Eukaryotic translation initiation factor 3 subunit C (EIF3C) in Homo sapiens (entries 1 to 285 of 571)

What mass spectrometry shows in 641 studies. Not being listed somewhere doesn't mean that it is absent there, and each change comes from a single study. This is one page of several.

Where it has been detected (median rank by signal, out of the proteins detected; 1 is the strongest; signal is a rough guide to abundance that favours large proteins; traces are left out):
• cultured breast cell line | no. 74 of 6900 (1 study)
• 1321N1 cells | no. 140 of 11000 (1 study)
• HT-1080 cells | no. 160 of 8500 (2 studies, 95 to 220)
• embryonic stem cells | no. 190 of 9300 (2 studies, 150 to 230)
• A549-ACE2 cells | no. 160 of 6300 (1 study)
• A549-ACE2 cells (Homo sapiens with Severe acute respiratory syndrome coronavirus 2) | no. 170 of 6300 (1 study)
• bone marrow mesenchymal stem cells | no. 140 of 4000 (1 study)
• HFFF2 cells (Homo sapiens with Human betaherpesvirus 5) | no. 180 of 6800 (1 study)
• RD cells (Homo sapiens with Enterovirus A71) | no. 120 of 2600 (1 study)
• 293T cells (Homo sapiens with Severe acute respiratory syndrome coronavirus 2) | no. 200 of 7600 (1 study)
• KM12 cells | no. 190 of 6700 (1 study)
• SK-MEL-28 cells | no. 250 of 11000 (1 study)
• urothelial tumoroids | no. 160 of 3800 (1 study)
• fibroblasts (Homo sapiens with Murine respirovirus) | no. 220 of 7300 (1 study)
• LS180 cells | no. 270 of 11000 (1 study)
• lymphoma cell lines | no. 250 of 9100 (1 study)
• 293T cells | no. 230 of 7600 (1 study)
• embryoid bodies | no. 230 of 7200 (1 study)
• lymphoblastoid cells | no. 160 of 3600 (2 studies, 150 to 170)
• KBM-7 cells | no. 240 of 7500 (1 study)
• naive pluripotent stem cells | no. 180 of 4300 (1 study)
• T-REx-293 cells | no. 260 of 8900 (1 study)
• HaCaT cells (Homo sapiens with Human alphaherpesvirus 1) | no. 210 of 5800 (1 study)
• kidney tubular epithelial cells | no. 270 of 9200 (1 study)
• RKO cells | no. 240 of 7000 (3 studies, 200 to 320)
• A549 cells (Homo sapiens with Human adenovirus C serotype 5) | no. 220 of 5600 (1 study)
• U1 cells (Homo sapiens with Human immunodeficiency virus 1) | no. 240 of 6400 (1 study)
• 1BR3-hTERT cells | no. 260 of 7400 (1 study)
• Panc-1 cells | no. 270 of 7200 (4 studies, 190 to 310)
• cholangiocytes | no. 280 of 7500 (1 study)
• bladder cancer cell lines | no. 220 of 4900 (1 study)
• differentiated neural progenitor cells | no. 250 of 5900 (1 study)
• aortic smooth muscle cells | no. 240 of 5300 (1 study)
• colon cancer cells | no. 270 of 6100 (1 study)
• HCT116 cells | no. 280 of 6700 (14 studies, middle half 220 to 410)
• pluripotent stem cells | no. 260 of 5600 (1 study)
• UM-UC-3 cells | no. 220 of 4100 (2 studies, 180 to 270)
• OKF6/TERT1 cells | no. 230 of 4100 (1 study)
• trophoblast stem cells | no. 230 of 4400 (1 study)
• T2 cells | no. 240 of 4700 (1 study)
• HaCaT cells | no. 270 of 5800 (3 studies, 200 to 440)
• RERF-LC-KJ cells | no. 200 of 3300 (1 study)
• MDA-MB-468 cells | no. 340 of 8800 (2 studies, 320 to 370)
• SW1710 cells | no. 180 of 2500 (1 study)
• Huh7 cells (Homo sapiens with Severe acute respiratory syndrome coronavirus 2) | no. 330 of 7600 (1 study)
• BJ-5ta cells | no. 300 of 6400 (1 study)
• HPNE cells | no. 270 of 4900 (1 study)
• HEK293T cells | no. 290 of 5600 (19 studies, middle half 250 to 470)
• OECM-1 cells | no. 320 of 6700 (1 study)
• Huh7 cells (Homo sapiens with SARS coronavirus) | no. 320 of 6500 (1 study)
• OV81.2 cells | no. 340 of 7200 (1 study)
• cultured adipocytes | no. 310 of 6000 (1 study)
• SNU-423 cells | no. 330 of 6600 (1 study)
• Mast97 cells | no. 380 of 8700 (1 study)
• iPSC-derived neurons | no. 340 of 6900 (3 studies, 240 to 450)
• urothelial tumor cells | no. 250 of 3700 (1 study)
• urothelial cells (Homo sapiens with BK polyomavirus) | no. 360 of 7500 (1 study)
• HAP1 cells | no. 360 of 7100 (5 studies, 230 to 2400)
• placenta barrier model | no. 360 of 7000 (1 study)
• foreskin fibroblasts | no. 370 of 7200 (1 study)
• urothelial cells | no. 380 of 7500 (1 study)
• MAST109 cells | no. 410 of 8700 (1 study)
• LM2 cells | no. 380 of 7400 (1 study)
• hTERT RPE-1 cells | no. 390 of 7800 (2 studies, 350 to 440)
• EGI-1 cells | no. 340 of 5800 (1 study)
• MelJuSo cells | no. 370 of 6700 (1 study)
• endothelial cells | no. 300 of 4300 (1 study)
• HFFF2 cells | no. 370 of 6700 (1 study)
• THP-1 macrophages (Homo sapiens with Vaccinia virus) | no. 390 of 7200 (1 study)
• HPAF-II cells | no. 320 of 4900 (1 study)
• induced pluripotent stem cells | no. 360 of 6200 (9 studies, middle half 340 to 400)
• MV4-11 cells | no. 380 of 6600 (2 studies, 250 to 500)
• OCI-AML2 cells | no. 310 of 4400 (1 study)
• THP-1 cells | no. 360 of 5900 (6 studies, 280 to 760)
• VM-Cub-1 cells | no. 230 of 2400 (1 study)
• pancreatic neuroendocrine neoplasm | no. 390 of 7000 (1 study)
• MDA-MB-231 cells | no. 350 of 5400 (18 studies, middle half 240 to 460)
• brain microvascular endothelial cells | no. 340 of 5100 (4 studies, 300 to 480)
• KCNR cells | no. 440 of 8700 (1 study)
• A549 cells | no. 410 of 7300 (16 studies, middle half 320 to 580)
• pancreatic cancer cells | no. 400 of 7000 (2 studies, 230 to 570)
• SH-SY5Y cells | no. 420 of 7500 (11 studies, middle half 330 to 560)
• Hep3B2.1-7 cells | no. 390 of 6600 (1 study)
• Huh1 cells | no. 370 of 5900 (2 studies, 210 to 530)
• renal proximal tubular epithelial cells (Homo sapiens with BK polyomavirus) | no. 420 of 7500 (1 study)
• dermal microvascular endothelial cells | no. 400 of 6700 (2 studies, 350 to 440)
• HFFF-TERT fibroblasts (Homo sapiens with Human betaherpesvirus 5) | no. 380 of 6200 (1 study)
• pericytes | no. 390 of 6500 (1 study)
• SK-MEL-2 cells | no. 400 of 6600 (1 study)
• DU145 cells | no. 390 of 6200 (2 studies, 340 to 440)
• pancreas | no. 390 of 6200 (3 studies, 310 to 1300)
• A2780 cells | no. 420 of 7300 (3 studies, 410 to 460)
• SW480 and SW620 cells | no. 300 of 3700 (1 study)
• renal proximal tubular epithelial cells | no. 430 of 7500 (1 study)
• NCM460 cells | no. 180 of 1300 (1 study)
• Caco-2 cells | no. 410 of 6800 (3 studies, 94 to 450)
• VL-17A cells | no. 390 of 6100 (1 study)
• BT-20 cells | no. 450 of 8100 (1 study)
• A375R cells | no. 380 of 5600 (1 study)
• iPSC-derived neural cells | no. 460 of 8300 (1 study)
• T24 cells | no. 380 of 5700 (3 studies, 210 to 670)
• AC16 cells | no. 410 of 6500 (2 studies, 260 to 560)
• trophectoderm-like cells | no. 480 of 8600 (1 study)
• OCI-AML3 cells | no. 340 of 4300 (1 study)
• Burkitt lymphoma tumor | no. 360 of 4900 (1 study)
• SEM cells | no. 460 of 8100 (1 study)
• ES-2 cells | no. 360 of 4800 (1 study)
• HEK293 cells | no. 420 of 6800 (17 studies, middle half 260 to 560)
• RT-112 cells | no. 260 of 2600 (2 studies, 230 to 300)
• Kasumi-1 cells | no. 350 of 4500 (1 study)
• C-28/I2 cells | no. 320 of 3800 (1 study)
• BT-549 cells | no. 400 of 5900 (4 studies, 320 to 1300)
• tumor pericytes | no. 390 of 5600 (1 study)
• PEER cells | no. 300 of 3400 (1 study)
• midbrain organoids | no. 420 of 6300 (1 study)
• MOLT-4 cells | no. 380 of 5000 (1 study)
• HPB-ALL cells | no. 300 of 3200 (1 study)
• B cells | no. 360 of 4400 (2 studies, 270 to 440)
• SW480 cells | no. 440 of 6700 (6 studies, 280 to 2600)
• iPSC-derived cardiomyocyte differentiation culture | no. 360 of 4400 (1 study)
• Hs 578T cells | no. 410 of 5600 (2 studies, 390 to 420)
• HT-29 cells | no. 500 of 8300 (4 studies, 350 to 580)
• Huh7 cells | no. 470 of 7200 (9 studies, middle half 330 to 720)
• K562 cells | no. 460 of 6900 (14 studies, middle half 400 to 610)
• DKFZ-BT40 cells | no. 420 of 5600 (1 study)
• Jurkat cells | no. 370 of 4400 (11 studies, middle half 260 to 390)
• pericytes (Homo sapiens with Human immunodeficiency virus 1 with Severe acute respiratory syndrome coronavirus 2) | no. 450 of 6500 (1 study)
• Caco-2 cells (Homo sapiens with Severe acute respiratory syndrome coronavirus 2) | no. 430 of 5900 (2 studies, 400 to 460)
• A375 cells | no. 440 of 6000 (8 studies, middle half 370 to 530)
• H441 cells | no. 490 of 7600 (3 studies, 390 to 1000)
• OCI cells | no. 310 of 2900 (1 study)
• RPE-1 cells | no. 270 of 2200 (2 studies, 180 to 360)
• CCRF-CEM cells | no. 350 of 3600 (1 study)
• MEG-01 cells | no. 490 of 7300 (2 studies, 440 to 550)
• AML cells | no. 440 of 5700 (3 studies, 230 to 540)
• HFFF-TERT fibroblasts | no. 440 of 5700 (1 study)
• K029A cells | no. 470 of 6300 (1 study)
• meibomian gland carcinoma cells | no. 360 of 3800 (1 study)
• pericytes (Homo sapiens with Severe acute respiratory syndrome coronavirus 2) | no. 480 of 6500 (1 study)
• KM12C cells | no. 490 of 6800 (1 study)
• HFFF-TERT fibroblasts (Homo sapiens with Vaccinia virus) | no. 460 of 5800 (1 study)
• SW620 cells | no. 410 of 4700 (4 studies, 290 to 540)
• Huh7 cells (Homo sapiens with MERS coronavirus) | no. 500 of 6900 (1 study)
• brain endothelial cells | no. 560 of 8500 (1 study)
• HUVEC | no. 560 of 8500 (3 studies, 520 to 620)
• HCC827 cells | no. 410 of 4500 (2 studies, 150 to 670)
• HMy2.C1R cells | no. 540 of 7700 (1 study)
• glioma stem cells | no. 520 of 7000 (3 studies, 310 to 740)
• H1299 cells | no. 540 of 7300 (3 studies, 300 to 600)
• Patu-T cells | no. 330 of 2800 (1 study)
• LN-229 cells | no. 340 of 2900 (1 study)
• OPM-2 cells | no. 570 of 8100 (1 study)
• LNCaP-abl cells | no. 280 of 1900 (1 study)
• EA.hy926 cells | no. 570 of 7900 (2 studies, 310 to 820)
• ALL-SIL cells | no. 370 of 3300 (1 study)
• LOUCY cells | no. 390 of 3600 (1 study)
• astrocytes (Homo sapiens with Severe acute respiratory syndrome coronavirus 2) | no. 480 of 5600 (1 study)
• MOLT-16 cells | no. 370 of 3400 (1 study)
• iPS cells | no. 400 of 3800 (4 studies, 300 to 430)
• colon organoids | no. 560 of 7500 (1 study)
• DKFZ-BT66 cells | no. 490 of 5700 (1 study)
• MIA PaCa-2 cells | no. 470 of 5100 (5 studies, 240 to 650)
• aortic endothelial cells | no. 610 of 8600 (1 study)
• pancreatic islets | no. 500 of 5800 (2 studies, 320 to 680)
• Capan-2 cells | no. 460 of 4900 (1 study)
• LNCaP cells | no. 460 of 5000 (6 studies, 170 to 930)
• HMC3 cells | no. 590 of 8100 (2 studies, 580 to 610)
• SCC61 cells | no. 380 of 3300 (1 study)
• astrocytes (Homo sapiens with Human immunodeficiency virus 1 with Severe acute respiratory syndrome coronavirus 2) | no. 500 of 5600 (1 study)
• QBI-293 cells | no. 550 of 7000 (1 study)
• ACH-3P cells | no. 340 of 2600 (1 study)
• T47D cells | no. 460 of 4800 (5 studies, 200 to 1300)
• SUP-T1 cells | no. 370 of 3100 (1 study)
• DLD-1 cells | no. 540 of 6600 (5 studies, 240 to 2300)
• P12-ICHIKAWA cells | no. 390 of 3300 (1 study)
• kidney endothelial cells | no. 620 of 8500 (1 study)
• KM12SM cells | no. 550 of 6700 (1 study)
• SeAx cells | no. 400 of 3500 (1 study)
• SNU-387 cells | no. 540 of 6300 (2 studies, 240 to 850)
• lung endothelial cells | no. 630 of 8500 (1 study)
• astrocytes | no. 430 of 4000 (3 studies, 330 to 450)
• dermal fibroblasts | no. 520 of 5700 (5 studies, 240 to 1200)
• WM-266-4 cells | no. 340 of 2500 (1 study)
• SK-N-BE(2) cells | no. 430 of 3800 (1 study)
• U937 cells | no. 460 of 4400 (3 studies, 200 to 480)
• patient-derived tumoroids | no. 570 of 6600 (1 study)
• KARPAS-45 cells | no. 410 of 3400 (1 study)
• gingival fibroblasts (Homo sapiens with Human alphaherpesvirus 1) | no. 510 of 5200 (1 study)
• JSQ-3 cells | no. 400 of 3300 (1 study)
• HSB-2 cells | no. 410 of 3300 (1 study)
• melanoma | no. 610 of 7300 (3 studies, 490 to 880)
• T cells | no. 450 of 4000 (5 studies, 250 to 570)
• THP-1 cells (Homo sapiens with Mycobacterium marinum) | no. 400 of 3100 (1 study)
• PC-3 cells | no. 580 of 6400 (5 studies, 360 to 3300)
• prostate cancer cells | no. 660 of 8400 (2 studies, 630 to 700)
• liver endothelial cells | no. 670 of 8400 (1 study)
• LS174T cells | no. 560 of 6000 (1 study)
• oral squamous cell carcinoma | no. 490 of 4600 (1 study)
• CD4+CCR6+ T cells | no. 520 of 5000 (1 study)
• glioblastoma stem cells | no. 430 of 3400 (1 study)
• HepG2 cells | no. 590 of 6300 (14 studies, middle half 420 to 720)
• NIH:OVCAR-3 cells | no. 520 of 4900 (1 study)
• HEK293T cells (Homo sapiens with Human immunodeficiency virus 1) | no. 210 of 800 (1 study)
• LPS141 cells | no. 610 of 6600 (1 study)
• IGROV1 cells | no. 540 of 5200 (1 study)
• LP-1 cells | no. 680 of 8100 (1 study)
• MCF-7 cells | no. 580 of 5900 (17 studies, middle half 470 to 740)
• Ramos cells | no. 510 of 4500 (3 studies, 500 to 570)
• BE(2)-C cells | no. 560 of 5400 (2 studies, 500 to 610)
• OVCAR-8 cells | no. 590 of 6000 (1 study)
• blood outgrowth endothelial cells | no. 700 of 8300 (1 study)
• CaOV3 cells | no. 540 of 5000 (1 study)
• acute myeloid leukemia cells | no. 500 of 4300 (1 study)
• CD8+ T cells | no. 390 of 2500 (2 studies, 360 to 410)
• ARPE-19 cells | no. 630 of 6600 (2 studies, 340 to 920)
• MDA-MB-435 cells | no. 350 of 2000 (1 study)
• OMM2.3 cells | no. 450 of 3300 (1 study)
• cardiac endothelial cells | no. 720 of 8400 (1 study)
• JHOC-5 cells | no. 650 of 6900 (2 studies, 530 to 780)
• HEK293T cells (Homo sapiens with Human immunodeficiency virus 2) | no. 230 of 820 (1 study)
• umbilical vein endothelial cells | no. 610 of 5900 (3 studies, 410 to 620)
• MCF10A cells | no. 650 of 6800 (6 studies, 340 to 1100)
• NCI-H2030 cells | no. 630 of 6200 (1 study)
• bone marrow leukemic blasts | no. 370 of 2200 (1 study)
• BT-474 cells | no. 630 of 6100 (3 studies, 460 to 740)
• CD4+ T cells | no. 700 of 7700 (3 studies, 600 to 1400)
• iPSC-derived astrocytes | no. 670 of 6900 (2 studies, 580 to 760)
• SQ20B cells | no. 460 of 3200 (1 study)
• ChiPS4 cells | no. 510 of 3900 (1 study)
• OVCAR-3 cells | no. 760 of 8700 (2 studies, 510 to 1000)
• pancreatic duct-like organoids | no. 590 of 5200 (2 studies, 410 to 770)
• OVSAHO cells | no. 580 of 5000 (1 study)
• peripheral blood mononuclear cells | no. 500 of 3700 (2 studies, 390 to 620)
• iPSC-derived cardiomyocytes | no. 580 of 4900 (4 studies, 550 to 630)
• A549 cells (Homo sapiens with Influenza A virus) | no. 780 of 8800 (2 studies, 610 to 950)
• telencephalic organoids | no. 640 of 5900 (1 study)
• HD-MB03 cells | no. 550 of 4300 (2 studies, 420 to 680)
• stem cell-derived cardiomyocyte aggregates | no. 530 of 4000 (1 study)
• double-positive cells | no. 640 of 5800 (1 study)
• craniopharyngioma | no. 610 of 5300 (1 study)
• esophagus | no. 600 of 4700 (2 studies, 420 to 770)
• endothelial colony forming cells | no. 800 of 8300 (1 study)
• SUIT-2.028 cells | no. 360 of 1700 (1 study)
• prefrontal cortex | no. 810 of 8500 (1 study)
• neuroepithelial stem cells | no. 500 of 3200 (1 study)
• Tig120 fibroblasts | no. 520 of 3500 (1 study)
• keratinocytes | no. 590 of 4400 (2 studies, 280 to 900)
• neurons | no. 690 of 5800 (1 study)
• olfactory neuroepithelial cells | no. 490 of 2900 (1 study)
• WI-38 cells | no. 460 of 2500 (1 study)
• prostate cancer organoids | no. 770 of 7100 (1 study)
• CD8+ CAR-T cells | no. 740 of 6400 (1 study)
• C-33 A cells | no. 350 of 1400 (1 study)
• spleen | no. 540 of 3200 (1 study)
• CD4+ CAR-T cells | no. 680 of 5100 (1 study)
• monocytes | no. 490 of 2600 (2 studies, 410 to 560)
• 786-O cells | no. 320 of 1100 (2 studies, 210 to 420)
• NCI-H292 cells | no. 750 of 6000 (1 study)
• placental villi | no. 550 of 3200 (1 study)
• THP-1 macrophages | no. 710 of 5200 (6 studies, 360 to 1300)
• SGBS preadipocytes | no. 500 of 2600 (1 study)
• neural progenitor cells | no. 620 of 3900 (4 studies, 200 to 780)
• LX-2 cells | no. 850 of 7300 (2 studies, 740 to 960)
• intermediate monocytes | no. 640 of 4100 (1 study)
• NCI-H660 cells | no. 980 of 9500 (1 study)
• iPSC-derived podocytes | no. 590 of 3400 (1 study)
• BxPC-3 cells | no. 590 of 3400 (2 studies)
• KURAMOCHI cells | no. 730 of 5100 (1 study)
• HEL cells | no. 760 of 5500 (1 study)
• lung microvascular endothelial cells | no. 700 of 4600 (1 study)
• transplanted colon organoids | no. 710 of 4700 (1 study)
• pelvis | no. 770 of 5400 (1 study)
• iPSC-derived microglia | no. 840 of 6500 (3 studies, 720 to 930)
• coronary artery smooth muscle cells | no. 650 of 3800 (1 study)
• breast tumor | no. 730 of 4700 (4 studies, 360 to 760)
• HCT-15 cells | no. 830 of 5900 (2 studies, 230 to 1400)
• articular chondrocytes | no. 920 of 7200 (1 study)
• Calu-3 cells (Homo sapiens with Severe acute respiratory syndrome coronavirus 2) | no. 940 of 7400 (4 studies, 350 to 3100)
• pheochromocytoma cells | no. 670 of 3600 (1 study)
• medulloblastoma | no. 950 of 7200 (1 study)
• head and neck squamous cell carcinoma tumor | no. 1100 of 9200 (1 study)
• placental villi (Homo sapiens with Zika virus) | no. 640 of 3200 (1 study)
• bone marrow | no. 700 of 3800 (2 studies, 520 to 870)
• exocrine pancreas parenchyma | no. 560 of 2500 (1 study)
• kidney cortex | no. 880 of 6200 (1 study)